**Arabidopsis thaliana CESA7 – Cellulose synthase A catalytic subunit 7 [UDP-forming]**

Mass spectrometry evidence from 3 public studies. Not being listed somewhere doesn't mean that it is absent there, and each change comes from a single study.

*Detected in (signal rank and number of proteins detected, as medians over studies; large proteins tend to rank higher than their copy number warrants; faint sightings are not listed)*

* whole plant — rank 4200 of 8400 (2 studies)

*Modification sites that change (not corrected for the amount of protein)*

* K1021 ubiquitination (K-ε-GG) (Q9SWW6): dexamethasone (10 µM, 6 h, VND7 induction) vs mock, in VND7-VP16-GR line — 10-day-old Arabidopsis thaliana seedlings — quantified only in VND7 DEX (n=4)
* K197 ubiquitination (K-ε-GG) (Q9SWW6): dexamethasone (10 µM, 6 h, VND7 induction) vs mock, in VND7-VP16-GR line — 10-day-old Arabidopsis thaliana seedlings — quantified only in VND7 DEX (n=4)
* K406 ubiquitination (K-ε-GG) (Q9SWW6): dexamethasone (10 µM, 6 h, VND7 induction) vs mock, in VND7-VP16-GR line — 10-day-old Arabidopsis thaliana seedlings — quantified only in VND7 DEX (n=4)
* K413 ubiquitination (K-ε-GG) (Q9SWW6): dexamethasone (10 µM, 6 h, VND7 induction) vs mock, in VND7-VP16-GR line — 10-day-old Arabidopsis thaliana seedlings — quantified only in VND7 DEX (n=4)
* K435 ubiquitination (K-ε-GG) (Q9SWW6): dexamethasone (10 µM, 6 h, VND7 induction) vs mock, in VND7-VP16-GR line — 10-day-old Arabidopsis thaliana seedlings — quantified only in VND7 DEX (n=4)
* K438 ubiquitination (K-ε-GG) (Q9SWW6): dexamethasone (10 µM, 6 h, VND7 induction) vs mock, in VND7-VP16-GR line — 10-day-old Arabidopsis thaliana seedlings — quantified only in VND7 DEX (n=4)